# Candida albicans FAT1 (Long-chain fatty acid transporter)

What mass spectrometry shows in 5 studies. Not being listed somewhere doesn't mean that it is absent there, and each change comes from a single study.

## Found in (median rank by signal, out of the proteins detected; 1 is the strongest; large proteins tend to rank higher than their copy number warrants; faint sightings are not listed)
- cultured cells [rank 1400 of 3600 (3 studies, 1100 to 2500)]
- bone marrow-derived macrophages (Mus musculus with Candida albicans) [rank 5300 of 9300 (1 study)]

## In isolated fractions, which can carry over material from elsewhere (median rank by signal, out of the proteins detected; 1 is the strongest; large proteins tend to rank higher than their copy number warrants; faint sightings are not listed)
- cultured cells, mitochondria [rank 290 of 2000 (1 study)]